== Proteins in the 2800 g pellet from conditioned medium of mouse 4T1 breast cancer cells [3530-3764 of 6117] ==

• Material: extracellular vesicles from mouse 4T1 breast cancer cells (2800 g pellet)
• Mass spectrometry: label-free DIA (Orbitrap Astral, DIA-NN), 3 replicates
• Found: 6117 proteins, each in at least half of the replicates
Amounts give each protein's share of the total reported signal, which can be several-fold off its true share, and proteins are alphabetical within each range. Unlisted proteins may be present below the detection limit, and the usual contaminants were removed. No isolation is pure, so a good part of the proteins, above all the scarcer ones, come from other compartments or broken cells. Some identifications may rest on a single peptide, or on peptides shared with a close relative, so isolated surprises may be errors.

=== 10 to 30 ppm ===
• Ablim1 – Actin-binding LIM protein 1  known location: cytoplasm and cytoskeleton
• Acsl1 – Long-chain-fatty-acid--CoA ligase 1  known location: mitochondrion and peroxisome
• Acyp1 – Acylphosphatase-1
• Adh7 – All-trans-retinol dehydrogenase [NAD(+)] ADH7  known location: cytoplasm
• Adss1 – Adenylosuccinate synthetase isozyme 1  known location: cytoplasm and membrane
• Agap1 – Arf-GAP with GTPase, ANK repeat and PH domain-containing protein 1  known location: cytoplasm
• Agfg1 – Arf-GAP domain and FG repeat-containing protein 1  known location: nucleus and cytoplasmic vesicle
• Ago1 – Protein argonaute-1  known location: cytoplasm and p-body
• Akr1b8 – Aldose reductase-related protein 2  known location: cytoplasm
• Ankrd28 – Serine/threonine-protein phosphatase 6 regulatory ankyrin repeat subunit A  known location: nucleus and nucleoplasm
• Anp32e – Acidic leucine-rich nuclear phosphoprotein 32 family member E  known location: cytoplasm and nucleus
• Antkmt – Adenine nucleotide translocase lysine N-methyltransferase  known location: mitochondrion
• Ap3m1 – AP-3 complex subunit mu-1  known location: Golgi and cytoplasmic vesicle membrane
• Aqr – RNA helicase aquarius  known location: nucleus and nucleoplasm
• Arhgef10l – Rho guanine nucleotide exchange factor 10-like protein  known location: cytoplasm
• Arpc1a – Actin-related protein 2/3 complex subunit 1A  known location: cytoplasm and cytoskeleton
• Atg5 – Autophagy protein 5  known location: cytoplasm and preautophagosomal structure membrane
• Axl – Tyrosine-protein kinase receptor UFO  known location: cell membrane
• Bckdhb – 2-oxoisovalerate dehydrogenase subunit beta, mitochondrial  known location: mitochondrion
• Bclaf1 – Bcl-2-associated transcription factor 1  known location: cytoplasm and nucleus
• Bloc1s2 – Biogenesis of lysosome-related organelles complex 1 subunit 2  known location: cytoplasm and cytoskeleton
• Bloc1s4 – Biogenesis of lysosome-related organelles complex 1 subunit 4  known location: cytoplasm
• Bloc1s6 – Biogenesis of lysosome-related organelles complex 1 subunit 6  known location: cytoplasm and membrane
• Blvrb – Flavin reductase (NADPH)  known location: cytoplasm
• Bnip3 – BCL2/adenovirus E1B 19 kDa protein-interacting protein 3  known location: mitochondrion
• Bop1 – Ribosome biogenesis protein BOP1  known location: nucleus and nucleolus
• Cand2 – Cullin-associated NEDD8-dissociated protein 2  known location: nucleus
• Cbx1 – Chromobox protein homolog 1  known location: nucleus
• Cct6b – T-complex protein 1 subunit zeta-2  known location: cytoplasm
• Cd99l2 – CD99 antigen-like protein 2  known location: cell membrane and cell junction
• Cdk5 – Cyclin-dependent kinase 5  known location: nucleus and cytoplasm
• Cdkn2c – Cyclin-dependent kinase 4 inhibitor C
• Ciao1 – Probable cytosolic iron-sulfur protein assembly protein CIAO1  known location: cytoplasm
• Clcc1 – Chloride channel CLIC-like protein 1  known location: endoplasmic reticulum
• Cldn9 – Claudin-9  known location: cell junction and tight junction
• Cnnm3 – Metal transporter CNNM3  known location: cell membrane
• Cog1 – Conserved oligomeric Golgi complex subunit 1  known location: Golgi
• Cog5 – Conserved oligomeric Golgi complex subunit 5  known location: cytoplasm and cytosol
• Col1a1 – Collagen alpha-1(I) chain  known location: secreted and extracellular space
• Commd9 – COMM domain-containing protein 9  known location: nucleus and cytoplasmic vesicle
• Cox7a2l – Cytochrome c oxidase subunit 7A2-like, mitochondrial  known location: mitochondrion
• Cpsf1 – Cleavage and polyadenylation specificity factor subunit 1  known location: nucleus and nucleoplasm
• Cpsf7 – Cleavage and polyadenylation specificity factor subunit 7  known location: nucleus and cytoplasm
• Crbn – Protein cereblon  known location: cytoplasm and nucleus
• Crnkl1 – Crooked neck-like protein 1  known location: nucleus
• Ctbs – Di-N-acetylchitobiase  known location: lysosome
• Ctu2 – Cytoplasmic tRNA 2-thiolation protein 2  known location: cytoplasm
• Cyb561d2 – Transmembrane reductase CYB561D2  known location: endoplasmic reticulum and cytoplasmic vesicle membrane
• Cyb5d2 – Neuferricin  known location: secreted
• Dapk3 – Death-associated protein kinase 3  known location: nucleus and pml body
• Dcbld2 – Discoidin, CUB and LCCL domain-containing protein 2  known location: membrane
• Dctn5 – Dynactin subunit 5  known location: cytoplasm and cytoskeleton
• Ddx21 – Nucleolar RNA helicase 2  known location: nucleus and nucleolus
• Ddx46 – Probable ATP-dependent RNA helicase DDX46  known location: nucleus and cajal body
• Dennd1a – DENN domain-containing protein 1A  known location: cytoplasmic vesicle and clathrin-coated vesicle membrane
• Des – Desmin  known location: cytoplasm and myofibril
• Dpy30 – Protein dpy-30 homolog  known location: nucleus and Golgi
• Edem3 – ER degradation-enhancing alpha-mannosidase-like protein 3  known location: endoplasmic reticulum
• Edf1 – Endothelial differentiation-related factor 1  known location: cytoplasm and nucleus
• Eefsec – Selenocysteine-specific elongation factor  known location: cytoplasm and nucleus
• Egfr – Epidermal growth factor receptor  known location: cell membrane and endoplasmic reticulum
• Eif2b2 – Translation initiation factor eIF2B subunit beta  known location: cytoplasm and cytosol
• Enah – Protein enabled homolog  known location: cytoplasm and cytoskeleton
• Enoph1 – Enolase-phosphatase E1  known location: cytoplasm and nucleus
• Epha1 – Ephrin type-A receptor 1  known location: cell membrane
• Erbb3 – Receptor tyrosine-protein kinase erbB-3  known location: membrane
• Eri3 – ERI1 exoribonuclease 3
• Ext1 – Exostosin-1  known location: Golgi and endoplasmic reticulum
• Fbxo22 – F-box only protein 22  known location: cytoplasm and myofibril
• Fbxw11 – F-box/WD repeat-containing protein 11  known location: cytoplasm and nucleus
• Fcho2 – F-BAR domain only protein 2  known location: membrane and clathrin-coated pit
• Fermt2 – Fermitin family homolog 2  known location: cytoplasm and cell cortex
• Fmr1 – Fragile X messenger ribonucleoprotein 1  known location: cytoplasm and cytoplasmic ribonucleoprotein granule
• Fry – Protein furry homolog  known location: cytoplasm and cytoskeleton
• Galnt10 – Polypeptide N-acetylgalactosaminyltransferase 10  known location: Golgi
• Gapdhs – Glyceraldehyde-3-phosphate dehydrogenase, testis-specific  known location: cytoplasm
• Gbp6 – Guanylate-binding protein 6  known location: cytoplasmic vesicle
• Gins1 – DNA replication complex GINS protein PSF1  known location: nucleus and chromosome
• Git2 – ARF GTPase-activating protein GIT2
• Gltp – Glycolipid transfer protein  known location: cytoplasm
• Gnpda2 – Glucosamine-6-phosphate deaminase 2  known location: cytoplasm
• Gpx1 – Glutathione peroxidase 1  known location: cytoplasm and mitochondrion
• Gsk3b – Glycogen synthase kinase-3 beta  known location: cytoplasm and nucleus
• Gstm1 – Glutathione S-transferase Mu 1  known location: cytoplasm
• Gstm5 – Glutathione S-transferase Mu 5  known location: cytoplasm
• Gtf2a1 – Transcription initiation factor IIA subunit 1  known location: nucleus
• Gtf2f2 – General transcription factor IIF subunit 2  known location: nucleus
• Hacl1 – 2-hydroxyacyl-CoA lyase 1  known location: peroxisome
• Hagh – Hydroxyacylglutathione hydrolase, mitochondrial  known location: mitochondrion and cytoplasm
• Heg1 – Protein HEG homolog 1  known location: cell membrane and cell junction
• Hexa – Beta-hexosaminidase subunit alpha  known location: lysosome
• Hfe – Hereditary hemochromatosis protein homolog  known location: cell membrane
• Hint2 – Adenosine 5'-monophosphoramidase HINT2  known location: mitochondrion
• Hmgcs1 – Hydroxymethylglutaryl-CoA synthase, cytoplasmic  known location: cytoplasm
• Hsbp1 – Heat shock factor-binding protein 1  known location: nucleus
• Hscb – Iron-sulfur cluster co-chaperone protein HscB  known location: cytoplasm and mitochondrion
• Ifi204 – Interferon-activable protein 204  known location: nucleus and nucleolus
• Il13ra1 – Interleukin-13 receptor subunit alpha-1  known location: membrane
• Inpp4a – Inositol polyphosphate-4-phosphatase type I A  known location: early endosome membrane and recycling endosome membrane
• Itsn1 – Intersectin-1  known location: endomembrane system and synapse
• Klc3 – Kinesin light chain 3  known location: cytoplasm and cytoskeleton
• L1cam – Neural cell adhesion molecule L1  known location: cell membrane and cell projection
• Lamb2 – Laminin subunit beta-2  known location: secreted and extracellular space
• Las1l – Ribosomal biogenesis protein LAS1L  known location: nucleus and nucleolus
• Lgalsl – Galectin-related protein
• Llgl1 – Lethal(2) giant larvae protein homolog 1  known location: early endosome membrane and Golgi
• Lpar1 – Lysophosphatidic acid receptor 1  known location: cell surface and cell membrane
• Lpcat4 – Lysophospholipid acyltransferase LPCAT4  known location: endoplasmic reticulum
• Lrch4 – Leucine-rich repeat and calponin homology domain-containing protein 4  known location: cell membrane
• Lrfn4 – Leucine-rich repeat and fibronectin type-III domain-containing protein 4  known location: membrane
• Lrrc8b – Volume-regulated anion channel subunit LRRC8B  known location: cell membrane and endoplasmic reticulum
• Luc7l – Putative RNA-binding protein Luc7-like 1
• Luzp1 – Leucine zipper protein 1  known location: cytoplasm and cytoskeleton
• Mak16 – Protein MAK16 homolog  known location: nucleus and nucleolus
• Malsu1 – Mitochondrial assembly of ribosomal large subunit protein 1  known location: mitochondrion
• Map2k1 – Dual specificity mitogen-activated protein kinase kinase 1  known location: cytoplasm and cytoskeleton
• Map7d1 – MAP7 domain-containing protein 1  known location: cytoplasm and cytoskeleton
• Mars2 – Methionine--tRNA ligase, mitochondrial  known location: mitochondrion
• Mbtps1 – Membrane-bound transcription factor site-1 protease  known location: endoplasmic reticulum and Golgi
• Mcfd2 – Multiple coagulation factor deficiency protein 2 homolog  known location: endoplasmic reticulum and Golgi
• Mcm5 – DNA replication licensing factor MCM5  known location: nucleus and chromosome
• Mettl13 – eEF1A lysine and N-terminal methyltransferase  known location: cytoplasm and nucleus
• Micall2 – MICAL-like protein 2  known location: cell membrane and cell junction
• Mindy3 – Ubiquitin carboxyl-terminal hydrolase MINDY-3  known location: nucleus
• Mios – GATOR2 complex protein MIOS  known location: lysosome
• Mlycd – Malonyl-CoA decarboxylase, mitochondrial  known location: cytoplasm and mitochondrion
• Mon1a – Vacuolar fusion protein MON1 homolog A
• Mroh1 – Maestro heat-like repeat-containing protein family member 1  known location: lysosome
• Mrpl52 – Large ribosomal subunit protein mL52  known location: mitochondrion
• Mrps18b – Small ribosomal subunit protein mS40  known location: mitochondrion
• Mrs2 – Magnesium transporter MRS2 homolog, mitochondrial  known location: mitochondrion
• Msrb2 – Methionine-R-sulfoxide reductase B2, mitochondrial  known location: mitochondrion
• Nagk – N-acetyl-D-glucosamine kinase
• Ndufaf6 – NADH dehydrogenase (ubiquinone) complex I, assembly factor 6  known location: mitochondrion
• Nedd4l – E3 ubiquitin-protein ligase NEDD4-like  known location: cytoplasm and Golgi
• Nf2 – Merlin  known location: cell membrane and cell projection
• Numb – Protein numb homolog  known location: cell membrane and endosome membrane
• Nup107 – Nuclear pore complex protein Nup107  known location: nucleus and nuclear pore complex
• Nup160 – Nuclear pore complex protein Nup160  known location: nucleus and nuclear pore complex
• Oasl1 – 2'-5'-oligoadenylate synthase-like protein 1  known location: nucleus and nucleolus
• Ormdl1 – ORM1-like protein 1  known location: endoplasmic reticulum
• Otud4 – OTU domain-containing protein 4  known location: cytoplasm and nucleus
• Oxnad1 – Oxidoreductase NAD-binding domain-containing protein 1
• Pcnx3 – Pecanex-like protein 3  known location: membrane
• Pdgfa – Platelet-derived growth factor subunit A  known location: secreted
• Pex16 – Peroxisomal membrane protein PEX16  known location: peroxisome
• Pex2 – Peroxisome biogenesis factor 2  known location: peroxisome
• Pik3c3 – Phosphatidylinositol 3-kinase catalytic subunit type 3  known location: midbody and late endosome
• Pola1 – DNA polymerase alpha catalytic subunit  known location: nucleus and cytoplasm
• Pola2 – DNA polymerase alpha subunit B  known location: nucleus
• Polr2g – DNA-directed RNA polymerase II subunit RPB7  known location: nucleus
• Ppm1b – Protein phosphatase 1B  known location: cytoplasm and cytosol
• Ppm1f – Protein phosphatase 1F
• Ppp1r18 – Phostensin  known location: cytoplasm and cytoskeleton
• Ppp4r3a – Serine/threonine-protein phosphatase 4 regulatory subunit 3A  known location: cytoplasm and cytoskeleton
• Prmt6 – Protein arginine N-methyltransferase 6  known location: nucleus
• Prrc2a – Protein PRRC2A  known location: cytoplasm and nucleus
• Prune1 – Exopolyphosphatase PRUNE1  known location: cytoplasm and nucleus
• Psenen – Gamma-secretase subunit PEN-2  known location: endoplasmic reticulum and Golgi
• Psmg3 – Proteasome assembly chaperone 3
• Ptms – Parathymosin
• Ptpn6 – Tyrosine-protein phosphatase non-receptor type 6  known location: cytoplasm and nucleus
• Rab17 – Ras-related protein Rab-17  known location: recycling endosome membrane and melanosome
• Rab3gap2 – Rab3 GTPase-activating protein non-catalytic subunit  known location: cytoplasm and endoplasmic reticulum
• Raet1c – Retinoic acid early-inducible protein 1-gamma  known location: cell membrane
• Rasa2 – Ras GTPase-activating protein 2  known location: cell membrane
• Rbm25 – RNA-binding protein 25  known location: nucleus and cytoplasm
• Rbms1 – RNA-binding motif, single-stranded-interacting protein 1  known location: nucleus
• Retreg1 – Reticulophagy regulator 1  known location: Golgi and endoplasmic reticulum
• Rfc5 – Replication factor C subunit 5  known location: nucleus
• Rhod – Rho-related GTP-binding protein RhoD  known location: cell membrane and early endosome
• Rnf123 – E3 ubiquitin-protein ligase RNF123  known location: cytoplasm
• Rnf25 – E3 ubiquitin-protein ligase RNF25  known location: cytoplasm
• Rpa1 – Replication protein A 70 kDa DNA-binding subunit  known location: nucleus and pml body
• Rpusd3 – Mitochondrial mRNA pseudouridine synthase Rpusd3  known location: mitochondrion
• S100a6 – Protein S100-A6  known location: nucleus and cytoplasm
• Sar1a – Small COPII coat GTPase SAR1A  known location: endoplasmic reticulum and Golgi
• Sart3 – Spliceosome associated factor 3, U4/U6 recycling protein  known location: nucleus and nucleoplasm
• Sdf4 – 45 kDa calcium-binding protein  known location: Golgi
• Sec14l1 – SEC14-like protein 1  known location: cytoplasm and Golgi
• Septin5 – Septin-5  known location: cytoplasm and cytoskeleton
• Serpina3k – Serine protease inhibitor A3K  known location: secreted
• Sf3a2 – Splicing factor 3A subunit 2  known location: nucleus
• Sike1 – Suppressor of IKBKE 1  known location: cytoplasm
• Skic2 – Superkiller complex protein 2  known location: nucleus and cytoplasm
• Skt – Sickle tail protein  known location: cytoplasm and cytoskeleton
• Slc25a26 – Mitochondrial S-adenosylmethionine carrier protein  known location: mitochondrion
• Slc26a11 – Sodium-independent sulfate anion transporter  known location: cell membrane and lysosome
• Slc30a5 – Proton-coupled zinc antiporter SLC30A5  known location: Golgi and cytoplasmic vesicle
• Slc30a6 – Zinc transporter 6  known location: Golgi
• Slc46a1 – Proton-coupled folate transporter  known location: cell membrane and apical cell membrane
• Smarcc2 – SWI/SNF complex subunit SMARCC2  known location: nucleus
• Spg21 – Maspardin  known location: cytoplasm
• Sqstm1 – Sequestosome-1  known location: cytoplasmic vesicle and autophagosome
• St3gal2 – CMP-N-acetylneuraminate-beta-galactosamide-alpha-2,3-sialyltransferase 2  known location: Golgi and secreted
• Stau1 – Double-stranded RNA-binding protein Staufen homolog 1  known location: cytoplasm and rough endoplasmic reticulum
• Stk10 – Serine/threonine-protein kinase 10  known location: cell membrane
• Taok1 – Serine/threonine-protein kinase TAO1  known location: cytoplasm
• Taok3 – Serine/threonine-protein kinase TAO3  known location: cytoplasm and cell membrane
• Tatdn1 – Deoxyribonuclease TATDN1  known location: nucleus
• Tbc1d2 – TBC1 domain family member 2A  known location: cytoplasm and cytoplasmic vesicle
• Tbcb – Tubulin-folding cofactor B  known location: cytoplasm and cytoskeleton
• Tbl1x – F-box-like/WD repeat-containing protein TBL1X  known location: nucleus
• Tctn1 – Tectonic-1  known location: cytoplasm and cytoskeleton
• Thoc6 – THO complex subunit 6 homolog  known location: nucleus
• Thoc7 – THO complex subunit 7 homolog  known location: cytoplasm and nucleus
• Tlr3 – Toll-like receptor 3  known location: endoplasmic reticulum and endosome membrane
• Tm2d2 – TM2 domain-containing protein 2  known location: membrane
• Tmem185b – Transmembrane protein 185B  known location: membrane
• Tmem208 – Transmembrane protein 208  known location: endoplasmic reticulum
• Tmem59 – Transmembrane protein 59  known location: late endosome membrane and lysosome
• Tmem69 – Transmembrane protein 69  known location: membrane
• Tnfrsf1b – Tumor necrosis factor receptor superfamily member 1B  known location: membrane
• Trabd – TraB domain-containing protein
• Trim14 – Tripartite motif-containing protein 14  known location: mitochondrion and cytoplasmic vesicle
• Trim56 – E3 ubiquitin-protein ligase TRIM56  known location: cytoplasm
• Trip13 – Pachytene checkpoint protein 2 homolog
• Trrap – Transformation/transcription domain-associated protein  known location: nucleus
• Tubb1 – Tubulin beta-1 chain  known location: cytoplasm and cytoskeleton
• Ube2e3 – Ubiquitin-conjugating enzyme E2 E3  known location: nucleus and cytoplasm
• Ublcp1 – Ubiquitin-like domain-containing CTD phosphatase 1  known location: nucleus
• Unc13d – Protein unc-13 homolog D  known location: cytoplasm and membrane
• Upf2 – Regulator of nonsense transcripts 2  known location: cytoplasm and perinuclear region
• Usp6nl – USP6 N-terminal-like protein  known location: Golgi and cytoplasmic vesicle
• Vps33a – Vacuolar protein sorting-associated protein 33A  known location: cytoplasmic vesicle and late endosome membrane
• Washc1 – WASH complex subunit 1  known location: early endosome membrane and recycling endosome membrane
• Washc2 – WASH complex subunit 2  known location: early endosome membrane and cell membrane
• Wdhd1 – WD repeat and HMG-box DNA-binding protein 1  known location: nucleus and nucleoplasm
• Wdr75 – WD repeat-containing protein 75  known location: nucleus and nucleolus
• Wfs1 – Wolframin  known location: endoplasmic reticulum and cytoplasmic vesicle
• Xdh – Xanthine dehydrogenase/oxidase  known location: cytoplasm and peroxisome
• Xrcc1 – DNA repair protein XRCC1  known location: nucleus and chromosome
• Xylt2 – Xylosyltransferase 2  known location: Golgi and secreted
• Znfx1 – NFX1-type zinc finger-containing protein 1  known location: mitochondrion and cytoplasm
• Zyx – Zyxin  known location: cytoplasm and cytoskeleton